Acetylcholine, serotonin, dopamine metabolites and adenosine in kidneys of vehicle-treated male ChAT(BAC)-EGFP mice

Mice expressing EGFP under choline acetyltransferase (ChAT) regulatory elements were used to study whether inducing ChAT, the enzyme that synthesizes acetylcholine, protects the kidney during inflammation. These kidneys come from males given only the vehicle used to deliver the ChAT inducers. A targeted mass spectrometry panel covering acetylcholine, serotonin, two catecholamine or indole metabolites and adenosine was measured.

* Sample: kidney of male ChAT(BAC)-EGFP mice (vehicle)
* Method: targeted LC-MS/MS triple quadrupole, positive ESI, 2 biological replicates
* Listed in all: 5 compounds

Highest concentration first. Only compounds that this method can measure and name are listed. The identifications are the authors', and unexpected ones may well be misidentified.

| rank | compound | seen in |
| --- | --- | --- |
| 1 | Adenosine | 2/2 |
| 2 | 5-Hydroxyindoleacetic acid | 2/2 |
| 3 | Acetylcholine | 2/2 |
| 4 | Serotonin | 1/2 |
| 5 | 3-Methoxytyramine | 1/2 |

Adenosine dominates. 5-Hydroxyindoleacetic acid is far above serotonin, consistent with active serotonin breakdown, and the dopamine metabolite 3-methoxytyramine is the lowest of the five.